== FKBP14 (peptidylprolyl isomerase), Equus caballus ==

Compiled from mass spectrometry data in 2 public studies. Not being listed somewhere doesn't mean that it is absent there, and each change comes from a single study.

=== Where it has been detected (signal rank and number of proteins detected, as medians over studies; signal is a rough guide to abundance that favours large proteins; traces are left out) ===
- myofibroblasts: #1700 of 3200 (1 study)
- superficial digital flexor tendon: #2600 of 4600 (1 study)
- common digital extensor tendon: #2600 of 3800 (1 study)